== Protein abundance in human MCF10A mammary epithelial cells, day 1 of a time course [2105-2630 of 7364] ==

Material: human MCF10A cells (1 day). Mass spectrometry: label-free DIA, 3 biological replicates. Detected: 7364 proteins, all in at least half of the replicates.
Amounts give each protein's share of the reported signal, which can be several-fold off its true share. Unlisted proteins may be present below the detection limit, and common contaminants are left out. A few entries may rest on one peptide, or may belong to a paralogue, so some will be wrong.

2105. URB1 — 44 ppm
2106. EIF2D — 44 ppm
2107. MAP2K3 — 44 ppm
2108. NXF1 — 44 ppm
2109. DNAJC10 — 44 ppm
2110. PURA — 44 ppm
2111. COQ9 — 44 ppm
2112. VPS4A — 44 ppm
2113. GADD45GIP1 — 44 ppm
2114. HSBP1 — 44 ppm
2115. GAR1 — 44 ppm
2116. SYNE2 — 44 ppm
2117. CSNK1D — 44 ppm
2118. STRN — 44 ppm
2119. GORASP2 — 44 ppm
2120. PRPF31 — 44 ppm
2121. NARS2 — 44 ppm
2122. SARG — 44 ppm
2123. CPT2 — 44 ppm
2124. VPS16 — 43 ppm
2125. AARSD1 — 43 ppm
2126. PFDN4 — 43 ppm
2127. ARPC1B — 43 ppm
2128. SCIN — 43 ppm
2129. GATAD2B — 43 ppm
2130. ETHE1 — 43 ppm
2131. DCTD — 43 ppm
2132. LSM6 — 43 ppm
2133. HEXIM1 — 43 ppm
2134. AKR7A2 — 43 ppm
2135. COPG2 — 43 ppm
2136. SF3A2 — 43 ppm
2137. SCO2 — 43 ppm
2138. ATP6V0D1 — 43 ppm
2139. SLC12A4 — 43 ppm
2140. RNF113A — 43 ppm
2141. FTH1 — 43 ppm
2142. RPF2 — 43 ppm
2143. NOB1 — 43 ppm
2144. TACSTD2 — 43 ppm
2145. STAT6 — 43 ppm
2146. TM9SF4 — 43 ppm
2147. NAGA — 43 ppm
2148. SPTLC2 — 43 ppm
2149. PPWD1 — 42 ppm
2150. WASHC4 — 42 ppm
2151. RPL22L1 — 42 ppm
2152. MOB3A — 42 ppm
2153. EFL1 — 42 ppm
2154. ANKRD17 — 42 ppm
2155. SLC20A1 — 42 ppm
2156. MOB1B — 42 ppm
2157. CIC — 42 ppm
2158. ALDH1L2 — 42 ppm
2159. TRIP11 — 42 ppm
2160. NAGK — 42 ppm
2161. HDAC1 — 42 ppm
2162. NOL10 — 42 ppm
2163. OGT — 42 ppm
2164. RANBP10 — 42 ppm
2165. PUM1 — 42 ppm
2166. RPS6KB1 — 42 ppm
2167. CSNK2B — 42 ppm
2168. SELENOK — 42 ppm
2169. NPC1 — 42 ppm
2170. ADIRF — 41 ppm
2171. AFG2A — 41 ppm
2172. PNPO — 41 ppm
2173. NFKB2 — 41 ppm
2174. PDHX — 41 ppm
2175. COG1 — 41 ppm
2176. GSK3B — 41 ppm
2177. PLRG1 — 41 ppm
2178. SMARCC2 — 41 ppm
2179. SART1 — 41 ppm
2180. MRPS31 — 41 ppm
2181. CREBBP — 41 ppm
2182. ZW10 — 41 ppm
2183. KDM1A — 41 ppm
2184. CHCHD2P9/CHCHD2 — 41 ppm
2185. CHTOP — 41 ppm
2186. PDS5B — 41 ppm
2187. PPFIA1 — 41 ppm
2188. METAP1 — 41 ppm
2189. PTRH2 — 41 ppm
2190. USP39 — 41 ppm
2191. MRPL22 — 41 ppm
2192. EXOC7 — 41 ppm
2193. TYMP — 41 ppm
2194. MTX1 — 41 ppm
2195. PPP6R3 — 41 ppm
2196. NDUFA12 — 41 ppm
2197. ANKFY1 — 41 ppm
2198. FERMT1 — 40 ppm
2199. BLMH — 40 ppm
2200. UBA3 — 40 ppm
2201. PCK2 — 40 ppm
2202. METTL13 — 40 ppm
2203. MIX23 — 40 ppm
2204. DPP9 — 40 ppm
2205. TPM1 — 40 ppm
2206. GOPC — 40 ppm
2207. EML2 — 40 ppm
2208. PAF1 — 40 ppm
2209. MCU — 40 ppm
2210. RAB3D — 40 ppm
2211. PALLD — 40 ppm
2212. TUBGCP3 — 40 ppm
2213. TBCE — 40 ppm
2214. SLC27A4 — 40 ppm
2215. COG2 — 40 ppm
2216. PIN1 — 40 ppm
2217. MARK2 — 40 ppm
2218. CUL4A — 40 ppm
2219. TXLNG — 40 ppm
2220. TXNDC9 — 40 ppm
2221. BRD4 — 40 ppm
2222. PITPNA — 40 ppm
2223. AAAS — 39 ppm
2224. GM2A — 39 ppm
2225. KLC2 — 39 ppm
2226. PLPBP — 39 ppm
2227. TANGO6 — 39 ppm
2228. CHCHD3 — 39 ppm
2229. SPINT1 — 39 ppm
2230. CTR9 — 39 ppm
2231. NUP37 — 39 ppm
2232. NUDT19 — 39 ppm
2233. GMPPB — 39 ppm
2234. SAP18 — 39 ppm
2235. STXBP2 — 39 ppm
2236. UBE2O — 39 ppm
2237. CARHSP1 — 39 ppm
2238. NUBP2 — 39 ppm
2239. CELF1 — 39 ppm
2240. KIAA1217 — 39 ppm
2241. NOC3L — 39 ppm
2242. RBM15 — 39 ppm
2243. GLB1 — 39 ppm
2244. TPD52L1 — 39 ppm
2245. WASHC2A — 39 ppm
2246. RANBP3 — 39 ppm
2247. FAM3C — 39 ppm
2248. PPCS — 39 ppm
2249. NAPG — 39 ppm
2250. SNRPB2 — 39 ppm
2251. PTGFRN — 39 ppm
2252. ATP6AP2 — 39 ppm
2253. MAP7 — 39 ppm
2254. SH3PXD2B — 39 ppm
2255. FYTTD1 — 39 ppm
2256. ARHGAP18 — 39 ppm
2257. RDH11 — 39 ppm
2258. TMED5 — 39 ppm
2259. TDRP — 39 ppm
2260. OSBPL8 — 39 ppm
2261. SNX6 — 38 ppm
2262. KIF2A — 38 ppm
2263. GNL1 — 38 ppm
2264. ASCC2 — 38 ppm
2265. RRP15 — 38 ppm
2266. STX7 — 38 ppm
2267. SLC27A6 — 38 ppm
2268. FKBP2 — 38 ppm
2269. GNS — 38 ppm
2270. PYCR1 — 38 ppm
2271. FECH — 38 ppm
2272. TRA2A — 38 ppm
2273. XRCC4 — 38 ppm
2274. DDRGK1 — 38 ppm
2275. FAM91A1 — 38 ppm
2276. CARMIL1 — 38 ppm
2277. TSFM — 38 ppm
2278. TFAP2C — 38 ppm
2279. PIP4K2C — 38 ppm
2280. AIP — 38 ppm
2281. KCTD10 — 38 ppm
2282. CCDC22 — 38 ppm
2283. PUS1 — 38 ppm
2284. THBS1 — 38 ppm
2285. SETD3 — 38 ppm
2286. FNTA — 38 ppm
2287. EMC2 — 38 ppm
2288. ABHD10 — 38 ppm
2289. UFC1 — 38 ppm
2290. A0A1W2PRB8, Cofactor required for Sp1 transcriptional activation subunit 6 — 38 ppm
2291. DYNLL2 — 38 ppm
2292. RHEB — 38 ppm
2293. TUBAL3 — 38 ppm
2294. ATP6V1G1 — 38 ppm
2295. PPL — 37 ppm
2296. ASL — 37 ppm
2297. IGBP1 — 37 ppm
2298. OGFR — 37 ppm
2299. RER1 — 37 ppm
2300. TMEM214 — 37 ppm
2301. ATP6V1F — 37 ppm
2302. SLX9 — 37 ppm
2303. NTPCR — 37 ppm
2304. TNPO3 — 37 ppm
2305. CHP1 — 37 ppm
2306. TAOK3 — 37 ppm
2307. BROX — 37 ppm
2308. DCXR — 37 ppm
2309. PBK — 37 ppm
2310. ITPA — 37 ppm
2311. MRPS26 — 37 ppm
2312. RAB32 — 37 ppm
2313. HOOK3 — 37 ppm
2314. NHERF2 — 37 ppm
2315. FAF1 — 37 ppm
2316. FAM50A — 37 ppm
2317. RBM19 — 37 ppm
2318. TELO2 — 37 ppm
2319. TBL2 — 37 ppm
2320. RGS10 — 37 ppm
2321. PI4K2A — 37 ppm
2322. HTATIP2 — 37 ppm
2323. ACTR1B — 37 ppm
2324. PPAN — 37 ppm
2325. CLPTM1L — 37 ppm
2326. NAV1 — 37 ppm
2327. PGRMC2 — 37 ppm
2328. DLG1 — 37 ppm
2329. C11orf98 — 37 ppm
2330. P3H1 — 36 ppm
2331. ZMYND8 — 36 ppm
2332. VPS26B — 36 ppm
2333. TOR1AIP2 — 36 ppm
2334. NMD3 — 36 ppm
2335. NKRF — 36 ppm
2336. SDCBP2 — 36 ppm
2337. VAV2 — 36 ppm
2338. FDXR — 36 ppm
2339. VPS45 — 36 ppm
2340. RACGAP1 — 36 ppm
2341. CNN3 — 36 ppm
2342. GET4 — 36 ppm
2343. FASTKD5 — 36 ppm
2344. SF3B4 — 36 ppm
2345. TMX2 — 36 ppm
2346. XAB2 — 36 ppm
2347. BCS1L — 36 ppm
2348. STRN3 — 36 ppm
2349. THOC3 — 36 ppm
2350. NDRG3 — 36 ppm
2351. RHOT2 — 36 ppm
2352. HSPA14 — 36 ppm
2353. LSM12 — 36 ppm
2354. CORO7-PAM16 — 36 ppm
2355. NIP7 — 36 ppm
2356. ARFGEF1 — 36 ppm
2357. DDX52 — 36 ppm
2358. RABGAP1 — 36 ppm
2359. AKAP13 — 36 ppm
2360. PROSER2 — 36 ppm
2361. NUP43 — 36 ppm
2362. PRMT3 — 36 ppm
2363. ADNP — 36 ppm
2364. UBE2V2 — 36 ppm
2365. AP2S1 — 36 ppm
2366. WDR11 — 36 ppm
2367. YTHDF3 — 36 ppm
2368. LARS2 — 36 ppm
2369. TRNT1 — 36 ppm
2370. KYAT3 — 36 ppm
2371. KIF13B — 36 ppm
2372. FAM98B — 36 ppm
2373. CTBP2 — 36 ppm
2374. CRYZ — 36 ppm
2375. UTRN — 36 ppm
2376. GABARAPL2 — 36 ppm
2377. GALNT3 — 36 ppm
2378. UPF3A — 35 ppm
2379. HEBP1 — 35 ppm
2380. NOL9 — 35 ppm
2381. FAM114A2 — 35 ppm
2382. RFC4 — 35 ppm
2383. NUDCD2 — 35 ppm
2384. TOLLIP — 35 ppm
2385. CCDC86 — 35 ppm
2386. ABHD11 — 35 ppm
2387. ARMT1 — 35 ppm
2388. LSM1 — 35 ppm
2389. ATAD3B — 35 ppm
2390. IRGQ — 35 ppm
2391. PGP — 35 ppm
2392. KDM3B — 35 ppm
2393. DIMT1 — 35 ppm
2394. DNAJC2 — 35 ppm
2395. CDK5RAP3 — 35 ppm
2396. WTAP — 35 ppm
2397. POLR2H — 35 ppm
2398. PPP6C — 35 ppm
2399. EXOSC2 — 35 ppm
2400. SYNJ2BP-COX16 — 35 ppm
2401. SNAP29 — 35 ppm
2402. LRRK1 — 35 ppm
2403. DOHH — 35 ppm
2404. RBM10 — 35 ppm
2405. MRRF — 35 ppm
2406. PSMG1 — 35 ppm
2407. LPCAT1 — 35 ppm
2408. BTF3L4 — 35 ppm
2409. RAB38 — 35 ppm
2410. GNPNAT1 — 35 ppm
2411. PRORP — 35 ppm
2412. CPSF7 — 35 ppm
2413. CBR3 — 35 ppm
2414. AHCYL2 — 35 ppm
2415. CISD2 — 34 ppm
2416. EIF2B5 — 34 ppm
2417. PALS1 — 34 ppm
2418. SLC25A10 — 34 ppm
2419. AQR — 34 ppm
2420. KCTD12 — 34 ppm
2421. ADD1 — 34 ppm
2422. PIK3C2A — 34 ppm
2423. POLR1G — 34 ppm
2424. GMPPA — 34 ppm
2425. NFKB1 — 34 ppm
2426. LIG3 — 34 ppm
2427. SLC30A1 — 34 ppm
2428. ABI1 — 34 ppm
2429. RMDN1 — 34 ppm
2430. NVL — 34 ppm
2431. THOC1 — 34 ppm
2432. DCTN4 — 34 ppm
2433. RHOG — 34 ppm
2434. PYCR3 — 34 ppm
2435. SRXN1 — 34 ppm
2436. SPECC1 — 34 ppm
2437. CWF19L1 — 34 ppm
2438. LUC7L3 — 34 ppm
2439. SMAP — 34 ppm
2440. EXOSC6 — 34 ppm
2441. WNK1 — 34 ppm
2442. IMP3 — 34 ppm
2443. PLEKHG3 — 34 ppm
2444. MRPS18B — 34 ppm
2445. RASA1 — 34 ppm
2446. OSTF1 — 34 ppm
2447. DCTN3 — 34 ppm
2448. TMA7 — 34 ppm
2449. ANLN — 34 ppm
2450. ZNF185 — 34 ppm
2451. SULT1A1 — 34 ppm
2452. FOXK1 — 34 ppm
2453. DDI2 — 34 ppm
2454. NUP88 — 33 ppm
2455. LRRFIP2 — 33 ppm
2456. MVK — 33 ppm
2457. SCEL — 33 ppm
2458. AKAP9 — 33 ppm
2459. NUDCD3 — 33 ppm
2460. LSG1 — 33 ppm
2461. CSTF1 — 33 ppm
2462. PNO1 — 33 ppm
2463. EVPL — 33 ppm
2464. SDC1 — 33 ppm
2465. PROCR — 33 ppm
2466. PAIP2 — 33 ppm
2467. RAB27B — 33 ppm
2468. RTF1 — 33 ppm
2469. CLTA — 33 ppm
2470. ADPGK — 33 ppm
2471. NDUFB8 — 33 ppm
2472. FIS1 — 33 ppm
2473. POLR1B — 33 ppm
2474. MINPP1 — 33 ppm
2475. RAB13 — 33 ppm
2476. METTL3 — 33 ppm
2477. NUP188 — 33 ppm
2478. NRGN — 32 ppm
2479. ARAP1 — 32 ppm
2480. OPLAH — 32 ppm
2481. GSDME — 32 ppm
2482. PPP2R5E — 32 ppm
2483. PARVB — 32 ppm
2484. PPP2R5C — 32 ppm
2485. OSBPL10 — 32 ppm
2486. SNX27 — 32 ppm
2487. NHSL3 — 32 ppm
2488. RBM34 — 32 ppm
2489. ERC1 — 32 ppm
2490. RIF1 — 32 ppm
2491. SLC16A1 — 32 ppm
2492. GID8 — 32 ppm
2493. UTP25 — 32 ppm
2494. SEC24D — 32 ppm
2495. DHX37 — 32 ppm
2496. GALNT1 — 32 ppm
2497. SH3GLB2 — 32 ppm
2498. SCYL2 — 32 ppm
2499. SNX17 — 32 ppm
2500. MRPL40 — 32 ppm
2501. BTAF1 — 32 ppm
2502. DTD1 — 32 ppm
2503. PALS2 — 32 ppm
2504. RBM26 — 32 ppm
2505. SLC25A4 — 32 ppm
2506. CPD — 32 ppm
2507. UBFD1 — 32 ppm
2508. RPRD1B — 32 ppm
2509. UBE2Q1 — 32 ppm
2510. GMDS — 32 ppm
2511. ATAD2 — 32 ppm
2512. RAB34 — 32 ppm
2513. RPIA — 32 ppm
2514. RPA3 — 32 ppm
2515. ACOT13 — 32 ppm
2516. PSMD10 — 32 ppm
2517. MAD2L1 — 32 ppm
2518. UBQLN4 — 32 ppm
2519. NADK2 — 32 ppm
2520. POLR2C — 32 ppm
2521. HIGD1A — 32 ppm
2522. ARFGAP1 — 32 ppm
2523. UBE2Z — 32 ppm
2524. SF3B6 — 32 ppm
2525. RMC1 — 32 ppm
2526. RCL1 — 31 ppm
2527. MBNL1 — 31 ppm
2528. TBC1D2 — 31 ppm
2529. CEP170B — 31 ppm
2530. FAM114A1 — 31 ppm
2531. PPT1 — 31 ppm
2532. TSPO — 31 ppm
2533. CLASP1 — 31 ppm
2534. PEX19 — 31 ppm
2535. SLC2A1 — 31 ppm
2536. CDC42BPG — 31 ppm
2537. PSPH — 31 ppm
2538. CTSZ — 31 ppm
2539. ATP2B4 — 31 ppm
2540. GATAD2A — 31 ppm
2541. WDR46 — 31 ppm
2542. ATG7 — 31 ppm
2543. PDCD4 — 31 ppm
2544. MTCH1 — 31 ppm
2545. ZNF654 — 31 ppm
2546. CPSF2 — 31 ppm
2547. LLPH — 31 ppm
2548. SNRPC — 31 ppm
2549. PSIP1 — 31 ppm
2550. MRPL23 — 31 ppm
2551. COG4 — 31 ppm
2552. LANCL1 — 31 ppm
2553. MPHOSPH10 — 31 ppm
2554. TACC2 — 31 ppm
2555. CORO1A — 31 ppm
2556. NEMF — 31 ppm
2557. XPNPEP3 — 31 ppm
2558. EMC3 — 31 ppm
2559. KIAA1671 — 31 ppm
2560. TTC27 — 31 ppm
2561. RBM17 — 31 ppm
2562. KGD4 — 31 ppm
2563. MRPL50 — 31 ppm
2564. NDC1 — 31 ppm
2565. TARS2 — 31 ppm
2566. MOCOS — 31 ppm
2567. RPP30 — 31 ppm
2568. MRPL16 — 31 ppm
2569. TSNAX — 31 ppm
2570. CDC42BPA — 31 ppm
2571. NDUFA2 — 31 ppm
2572. KIF3A — 31 ppm
2573. UTP6 — 30 ppm
2574. THOC6 — 30 ppm
2575. NT5DC1 — 30 ppm
2576. SLC7A1 — 30 ppm
2577. KLC3 — 30 ppm
2578. PBRM1 — 30 ppm
2579. TACO1 — 30 ppm
2580. POFUT1 — 30 ppm
2581. UBE2C — 30 ppm
2582. ATP6V0A1 — 30 ppm
2583. ENY2 — 30 ppm
2584. MRPL58 — 30 ppm
2585. SEPTIN10 — 30 ppm
2586. E9PSI1, Transmembrane 9 superfamily member — 30 ppm
2587. LIN7C — 30 ppm
2588. ALDH3A1 — 30 ppm
2589. PREPL — 30 ppm
2590. QTRT2 — 30 ppm
2591. MAD1L1 — 30 ppm
2592. ABHD14B — 30 ppm
2593. CUX1 — 30 ppm
2594. LSR — 30 ppm
2595. QKI — 30 ppm
2596. TBC1D4 — 30 ppm
2597. CBX5 — 30 ppm
2598. LGALS3BP — 30 ppm
2599. IWS1 — 30 ppm
2600. AHCYL1 — 30 ppm
2601. SCRN2 — 30 ppm
2602. HARS2 — 30 ppm
2603. SDAD1 — 30 ppm
2604. BIN1 — 30 ppm
2605. SMTN — 30 ppm
2606. TMTC3 — 30 ppm
2607. UNG — 30 ppm
2608. TBC1D15 — 29 ppm
2609. DAD1 — 29 ppm
2610. CLN6 — 29 ppm
2611. PRKACA — 29 ppm
2612. WDR44 — 29 ppm
2613. NRBP1 — 29 ppm
2614. OXNAD1 — 29 ppm
2615. SWAP70 — 29 ppm
2616. NLE1 — 29 ppm
2617. IST1 — 29 ppm
2618. A0A1B0GUL7, Protein kinase domain-containing protein — 29 ppm
2619. PYCARD — 29 ppm
2620. ZNF593 — 29 ppm
2621. GTF3C5 — 29 ppm
2622. LRSAM1 — 29 ppm
2623. GPHN — 29 ppm
2624. MRPS15 — 29 ppm
2625. CLASP2 — 29 ppm
2626. STK26 — 29 ppm
2627. RNF40 — 29 ppm
2628. STX4 — 29 ppm
2629. ZNF622 — 29 ppm
2630. ERLIN1 — 29 ppm